## yhdX (Amino acid ABC transporter-permease subunit), Pseudomonas putida

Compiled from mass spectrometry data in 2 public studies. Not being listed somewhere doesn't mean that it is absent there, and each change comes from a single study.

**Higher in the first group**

• CRISPRi PP_0368+PP_0751+PP_0812 vs control strain — Pseudomonas putida KT2440 CRISPRi strains engineered for isoprenol production — 2.2-fold (n=3)
• CRISPRi PP_0368+PP_0812+PP_0813+PP_0815 vs control strain — Pseudomonas putida KT2440 CRISPRi strains engineered for isoprenol production — 2-fold (n=3)
• CRISPRi PP_0368+PP_0812+PP_0814 vs control strain — Pseudomonas putida KT2440 CRISPRi strains engineered for isoprenol production — 2.2-fold (n=3)
• CRISPRi PP_0812+PP_0813+PP_0814 vs control strain — Pseudomonas putida KT2440 CRISPRi strains engineered for isoprenol production — 2.8-fold (n=3)
• CRISPRi PP_0812+PP_0813+PP_4189 vs control strain — Pseudomonas putida KT2440 CRISPRi strains engineered for isoprenol production — 2.5-fold (n=3)

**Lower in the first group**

• 50 uM PQQ vs DMSO, start-phase culture — Pseudomonas putida KT2440 cells — 1.6-fold (n=4)